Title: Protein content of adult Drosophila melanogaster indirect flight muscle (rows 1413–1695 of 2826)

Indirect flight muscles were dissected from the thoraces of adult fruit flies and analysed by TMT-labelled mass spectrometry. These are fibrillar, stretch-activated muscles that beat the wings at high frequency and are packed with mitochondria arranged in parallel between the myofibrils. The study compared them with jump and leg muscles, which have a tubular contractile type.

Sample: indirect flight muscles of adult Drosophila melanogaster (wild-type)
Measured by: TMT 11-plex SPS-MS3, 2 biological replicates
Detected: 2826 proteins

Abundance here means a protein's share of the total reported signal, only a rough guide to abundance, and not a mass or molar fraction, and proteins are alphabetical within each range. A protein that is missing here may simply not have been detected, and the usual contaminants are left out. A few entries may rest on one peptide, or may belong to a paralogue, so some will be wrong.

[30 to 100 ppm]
A0A1B2AJA9 – GEO07782p1
A0A1B2AJC2 – Small nuclear ribonucleoprotein Sm D2
A0A1B2AKB3 – GEO02477p1
A1A6R8 – IP16948p
alc – Alicorn, isoform A
alien – Alien, isoform D
alph – Alphabet, isoform A
anon-WO0172774.24 – UBX domain-containing protein 4
AOX1 – Aldehyde oxidase 1
ari-1 – RBR-type E3 ubiquitin transferase
B5RIS0 – FI05218p
bam – Bag of marbles
baz – Bazooka, isoform D
BcDNA:LP03131 – Cytidine deaminase
BcDNA:RH66629 – Peptidyl-prolyl cis-trans isomerase
Bet3 – Trafficking protein particle complex subunit
BG:DS00941.11 – GH07914p
CAH1 – Carbonic anhydrase 1
cana – CENP-ana, isoform A
CC4 – Uncharacterized protein, isoform B
Cdc37 – Hsp90 co-chaperone Cdc37
Cep97 – Centrosomal protein 97kDa, isoform B
CG10399 – IP10508p
CG12036 – AT15560p
CG12288 – GM13065p
CG14903 – IP05629p
CG15067-RA – RH32613p
CG15717 – CG15717-PA
CG15822 – RE49819p
CG17224 – SD19372p
CG2022-RA – FI07910p
CG2885 – CG2885
CG3024 – CG3024
CG31159-RA – RH61333p1
CG3869 – CG3869
CG4038 – H/ACA ribonucleoprotein complex subunit
CG4995 – GH24658p
CG5144-RA – FI23941p1
CG5154 – CG5154 protein
CG5527 – IP13936p
CG5822 – LP22840p
CG6163-RA – SD11096p
CG6707-RB – Phosphatidylinositol-4,5-bisphosphate 4-phosphatase
CG7457-RA – Tonsoku-like protein
CG8021-RA – IP20449p
CG9617 – CG9617-PA
Chchd2 – Coiled-coil-helix-coiled-coil-helix domain containing 2, isoform A
CHKov2 – CHK domain ov2
ClC-a – Chloride channel-a, isoform I
ClC-b – Chloride channel protein
Cp7Fb – Chorion protein b at 7F, isoform A
cpo – Couch potato, isoform O
Cpr47Eb – Cuticular protein 47Eb
Cpsf5 – Cleavage and polyadenylation specificity factor subunit 5
Csp – Cysteine string protein, isoform D
CT34370 – LD29159p
CtBP – C-terminal binding protein, isoform B
daed – Daedalus, isoform A
dare-RA – NADPH:adrenodoxin oxidoreductase, mitochondrial
deltaCOP – Coatomer subunit delta
Dg – Dystroglycan-like protein DG
Dmel\CG10098 – LD30995p
Dmel\CG10132 – GH25853p
Dmel\CG10194 – GH04973p
Dmel\CG10211 – LD42267p
Dmel\CG10799 – IP16508p
Dmel\CG11444 – GM14292p
Dmel\CG11658 – LD30288p
Dmel\CG1208 – GH09052p
Dmel\CG12096 – 26S proteasome non-ATPase regulatory subunit 5
Dmel\CG13048 – Uncharacterized protein, isoform A
Dmel\CG13623 – Iron-sulfur cluster assembly 2 homolog, mitochondrial
Dmel\CG1632 – Uncharacterized protein, isoform A
Dmel\CG1695 – Small G protein signaling modulator 2
Dmel\CG1703 – ATP-binding cassette sub-family F member 1
Dmel\CG17032 – RE41485p
Dmel\CG17883 – RE60063p
Dmel\CG18661 – Uncharacterized protein, isoform B
Dmel\CG1890 – Tubulin-specific chaperone A
Dmel\CG1902 – SD04017p
Dmel\CG30114 – Uncharacterized protein
Dmel\CG3061 – RH07106p
Dmel\CG3702 – LP05054p
Dmel\CG3803 – RE54691p
Dmel\CG42258 – Uncharacterized protein, isoform C
Dmel\CG42497 – GEO02620p1
Dmel\CG42782 – Uncharacterized protein, isoform A
Dmel\CG43333 – RE16941p
Dmel\CG4563 – RE01528p
Dmel\CG4646 – Uncharacterized protein, isoform B
Dmel\CG5381 – Uncharacterized protein, isoform A
Dmel\CG5446 – Heat shock factor-binding protein 1
Dmel\CG5510 – RE50040p
Dmel\CG5597 – GH04238p
Dmel\CG6195 – AT06125p
Dmel\CG7071 – RE40914p
Dmel\CG7789 – 3'(2'),5'-bisphosphate nucleotidase 1
Dmel\CG8043 – GH14121p
Dmel\CG8461 – rRNA biogenesis protein RRP36
Dmel\CG8908 – ABC transporter domain-containing protein
Dmel\CG9372 – Phenoloxidase-activating factor 2
Dmel\CG9498 – FI04444p
Dm_3R:88623 – FI16806p1
dp22 – PRA1 family protein
ECSIT-RA – Evolutionarily conserved signaling intermediate in Toll pathway, mitochondrial
Ehbp1 – SD05215p
eIF2Bgamma – Eukaryotic initiation factor eIF2B gamma subunit
eIF4E1 – Eukaryotic translation initiation factor 4E1, isoform H
eIF5B-RB – Eukaryotic translation initiation factor 5B
Eip63F-1 – Ecdysone-induced protein 63F 1, isoform C
EloC – Elongin C, isoform A
epsilonCOP – Coatomer subunit epsilon
Faf2 – Fas-associated factor 2, isoform A
fal – LD25913p
flw – Serine/threonine-protein phosphatase
galla-1 – Galla-1, isoform B
gcl – Germ cell-less, isoform B
Gfat1 – Glucosamine--fructose-6-phosphate aminotransferase
Gmer-RA – GDP-L-fucose synthase
Gpat4 – Uncharacterized protein, isoform E
Grasp65 – Grasp65
HDAC6 – Histone deacetylase 6 isoform B
HDC04600 – HDC04600
HDC12021 – HDC12021
HDC14533 – HDC14533
Hrs-RB – Hepatocyte growth factor-regulated tyrosine kinase substrate
I-2 – Inhibitor-2
Kap-alpha1 – Importin subunit alpha
l(1)G0196 – Inositol hexakisphosphate and diphosphoinositol-pentakisphosphate kinase
l(2)not-RA
La-RB – FI21003p1
LeuRS-m – leucine--tRNA ligase
Lrpprc2 – EG:BACN32G11.3 protein
ltl – FI03225p
mask – Multiple ankyrin repeats single KH domain, isoform E
Mccc1 – Methylcrotonoyl-CoA carboxylase 1, isoform B
meru – Meru, isoform D
MESK2 – GH02495p
Mhcl – Myosin heavy chain-like, isoform B
Mob2-RA – MOB kinase activator-like 2
mop – Myopic
mor – Moira, isoform B
mRpL21 – Mitochondrial ribosomal protein L21, isoform A
mRpS18A – Large ribosomal subunit protein mL66
mRpS6 – Mitochondrial ribosomal protein S6, isoform B
mts – Serine/threonine-protein phosphatase
Mvd – Diphosphomevalonate decarboxylase
mxt – Mextli, isoform G
ND1 – NADH-ubiquinone oxidoreductase chain 1
Nepl18 – Neprilysin-like 18
nocte – No circadian temperature entrainment, isoform D
Nop56 – Nucleolar protein 56
Nt5a – 5'-nucleotidase domain-containing protein 1
ogre – Innexin
osi – Electron transfer flavoprotein regulatory factor 1 homolog
P58IPK – LD25575p
Papss-RD – RE15281p
Pcmt-RA – protein-L-isoaspartate(D-aspartate) O-methyltransferase
PGRP-LE – Peptidoglycan recognition protein LE, isoform B
PIP4K – Phosphatidylinositol 5-phosphate 4-kinase, isoform A
Plap – Phospholipase A2 activating protein homolog
Pmp70 – Peroxisomal membrane protein 70 kDa, isoform C
polyprotein – Polyprotein
ppk8 – Pickpocket 8, isoform H
PRL-1 – PRL-1 phosphatase
Prp19 – Pre-mRNA-processing factor 19
Psc – MIP14548p
Ptpa-RA – Serine/threonine-protein phosphatase 2A activator
puml – 1-acylglycerol-3-phosphate O-acyltransferase ABHD5
Q1EC09 – U6 snRNA-associated Sm-like protein LSm7
Q6IDD3 – AT13084p
Q86NR9 – RE44783p
Q8MSE0 – GM32035p
Qsox1 – Sulfhydryl oxidase
Rab19 – Ras-related protein Rab-43
Rab4 – Rab4 protein
RanGAP – Ran GTPase activating protein
rept – RuvB-like helicase
RhoGEF2 – Shar pei/DRhoGEF2
Rip11 – Rab11 interacting protein, isoform C
S6k – RPS6-p70-protein kinase
sm – RE74969p
Snx6 – Sorting nexin
Spt6-RA – Transcription elongation factor spt6
Stim-RA – HL01465p
Suv4-20-RA – Histone-lysine N-methyltransferase
tafazzin-RC – Tafazzin family protein
Tango1 – Transport and golgi organization 1, isoform D
Tango11 – Transport and golgi organization 11, isoform B
Tim9b-RC – Mitochondrial import inner membrane translocase subunit
Tob – Tob, isoform E
Tom7 – Mitochondrial import receptor subunit TOM7 homolog
Triap2 – AT19138p
TrpRS-m – Tryptophan--tRNA ligase, mitochondrial
TSG101 – Tumor suppressor protein 101
Tsp42Ef – Tetraspanin
Tspo – GH02075p
Twdlbeta – Tweedlebeta
tws-RB – Serine/threonine-protein phosphatase 2A 55 kDa regulatory subunit B
UbcD6-RA – MIP21565p
UbcE2M – Ubiquitin conjugating enzyme E2M, isoform B
Wdfy2 – LD41958p

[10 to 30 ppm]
A0A1B2AJH5 – GEO09655p1
A0A1B2AJK8 – 60S ribosomal protein L29
Adck1 – AarF domain-containing kinase 1
AIMP2 – AaRS-interacting multifunctional protein 2, isoform B
Aos1 – Smt3 activating enzyme 1
Aprt – Adenine phosphoribosyltransferase, isoform C
Atx2 – Ataxin-2, isoform D
barc – Barricade, isoform A
beta-Man – Beta-Mannosidase, isoform A
bigmax – BHLHZip transcription factor BIGMAX
cer – Crammer
CG10634 – RE13429p
CG12117 – Sepiapterin reductase
CG12156 – CG12156
CG13627 – RE32656p
CG5515 – LD12396p
CG8607 – RE21901p
clumsy – Clumsy, isoform B
CTPsyn – CTP synthase
DCTN4-p62 – Dynactin 4, p62 subunit
Dmel\CG10417 – protein-serine/threonine phosphatase
Dmel\CG10562 – GH10454p
Dmel\CG13991 – Uncharacterized protein
Dmel\CG17271 – Uncharacterized protein, isoform A
Dmel\CG17508 – RE41154p1
Dmel\CG17687 – Cilia- and flagella-associated protein 43
Dmel\CG2246 – Uncharacterized protein, isoform C
Dmel\CG32407 – Uncharacterized protein, isoform A
Dmel\CG42518 – Uncharacterized protein, isoform A
Dmel\CG42749 – Uncharacterized protein, isoform C
Dmel\CG5532 – GEO10436p1
Dmel\CG5787 – LD23647p
Dmel\CG6293 – LD30822p
Dmel\CG6656 – GH19849p
Dmel\CG8003 – LD35289p
Dmel\CG9839 – LD40589p
DmRH5 – RNA helicase
DnaJ-1 – DNAJ-1
Dsp1 – Dorsal switch protein 1, isoform F
EG:BACR7A4.14 – EG:BACR7A4.14 protein
eIF2B-delta – Translation initiation factor eIF2B subunit delta
eIF3d1 – Eukaryotic translation initiation factor 3 subunit p66
elav – Embryonic lethal abnormal vision, isoform D
EMC8-9 – SD01117p
galectin – Galectin
gatA-RA – Glutamyl-tRNA(Gln) amidotransferase subunit A, mitochondrial
Gli – FI18641p1
glob2 – Globin 2, isoform D
ham – Hamlet, isoform B
HDC19538 – HDC19538
Hmt-1 – Heavy metal tolerance factor 1
key-RA – FI08812p
l(2)gd1 – Lethal (2) giant discs 1, isoform B
Lectin-galC1 – Galactose specific C-type lectin
mRpL18 – Large ribosomal subunit protein uL18m
mRpL48 – Mitochondrial ribosomal protein L48, isoform A
mRpS2 – Mitochondrial ribosomal protein S2
Mtl – AT17867p
Mtp – Microsomal triacylglycerol transfer protein
P5cr – Pyrroline-5-carboxylate reductase
PDCD-5 – GEO07442p1
pns – Pinstripe, isoform C
Prat2 – Amidophosphoribosyltransferase
puf – Puffyeye, isoform G
Q29QN8 – IP09275p
qless – All trans-polyprenyl-diphosphate synthase PDSS1
rngo – AT13091p
Sac1 – Sac1 phosphatase, isoform B
Saf-B – Scaffold attachment factor B, isoform B
Sar1 – small monomeric GTPase
SerRS-m – Seryl-tRNA synthetase
Sf3a1 – Splicing factor 3A subunit 1
sra – Sarah, isoform B
SRPK – SR protein kinase 1
Stt3B – GM01838p
Tmem208 – Transmembrane protein 208
Tom6 – GEO13367p1
Uba2 – Ubiquitin-like protein activating enzyme
Vm32E – Vitelline membrane protein Vm32E
Zaf1 – AT11826p
ZnT86D – LD23375p